Title: Myosin-4 (unc-54), Caenorhabditis elegans

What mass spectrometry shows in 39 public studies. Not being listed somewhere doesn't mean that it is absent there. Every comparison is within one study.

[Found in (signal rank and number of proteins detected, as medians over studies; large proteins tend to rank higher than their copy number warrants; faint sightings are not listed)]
- young adult [#1 of 3000 (4 studies)]
- dauer larva [#2 of 3100 (1 study)]
- larva [#3 of 3300 (1 study)]
- whole animal [#4 of 4300 (5 studies, 1 to 8)]
- whole organism [#10 of 3800 (7 studies, 1 to 56)]
- gravid adult [#19 of 3400 (1 study)]
- L4 larva [#22 of 3800 (2 studies, 1 to 43)]
- whole body [#26 of 3300 (10 studies, middle half 10 to 69)]
- whole worm [#22 of 1400 (1 study)]
- whole body (Caenorhabditis elegans with Salmonella enterica) [#11 of 320 (1 study)]
- adult worm [#42 of 2100 (1 study)]
- germline [#180 of 720 (1 study)]
- gonad [#330 of 2500 (1 study)]
- embryo [#540 of 1900 (1 study)]

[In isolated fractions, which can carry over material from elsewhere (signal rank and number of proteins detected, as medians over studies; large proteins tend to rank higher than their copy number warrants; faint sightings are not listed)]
- whole animal, insoluble fraction [#2 of 3900 (1 study)]
- larva, soluble fraction [#1 of 790 (1 study)]
- whole-animal lysate, insoluble fraction [#12 of 2700 (1 study)]
- whole-animal lysate, soluble fraction [#27 of 4000 (1 study)]
- L4 larva, mitochondria [#200 of 5900 (1 study)]

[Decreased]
- whole daf-2(e1370) mutant Caenorhabditis elegans larvae; L3 larvae (exiting dauer) vs dauer larvae: 2.3× (n=3)
- insoluble protein aggregates from Caenorhabditis elegans; day 6 vs day 0, wild type: 2.1× (n=3)
- whole adult C. elegans worms; day 15 vs day 1 of adulthood, wild type: 1.8× (n=4)

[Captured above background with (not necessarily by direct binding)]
- antiserum co-immunoprecipitations from lysate of mixed-stage Caenorhabditis elegans worms; Sip1 pull-down vs pre-immune serum control, at 20 °C: 5× (n=3)
- TurboID proximity-labelling pull-downs from adult Caenorhabditis elegans; TurboID::PRG-1 pull-down vs TurboID::PIE-1 3'UTR control: 4.7× (n=3)
- streptavidin pull-downs from whole-worm lysates of Caenorhabditis elegans; SUTU-7::TurboID pull-down vs rab-3 promoter TurboID control pull-down: 7.8× (n=3)
- streptavidin pull-downs from young adult Caenorhabditis elegans with transgenes expressed in body wall muscle; UNC-45-miniTurbo proximity labelling vs UNC-45-FLAG negative control: 3.6× (n=5)
- streptavidin pull-downs from young adult Caenorhabditis elegans with transgenes expressed in body wall muscle; UNC-45-miniTurbo proximity labelling vs muscle cytosolic TurboID: 2.4× (n=5)

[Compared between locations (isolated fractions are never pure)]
- Caenorhabditis elegans; gonad vs intestine, tissue pooled from five worms: 7.5× higher (n=4)

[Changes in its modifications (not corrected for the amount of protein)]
- K1112 ubiquitination (diGly remnant on lysine) (P02566): whole day-5 adult Caenorhabditis elegans worms; rpn-6 RNAi vs empty-vector RNAi: 1.5× lower (n=3)
- K1815 ubiquitination (diGly remnant on lysine) (P02566): whole day-5 adult Caenorhabditis elegans worms; rpn-6 RNAi vs empty-vector RNAi: 1.8× higher (n=3)
- K1879 ubiquitination (diGly remnant on lysine) (P02566): whole day-5 adult Caenorhabditis elegans worms; rpn-6 RNAi vs empty-vector RNAi: 4.8× lower (n=3)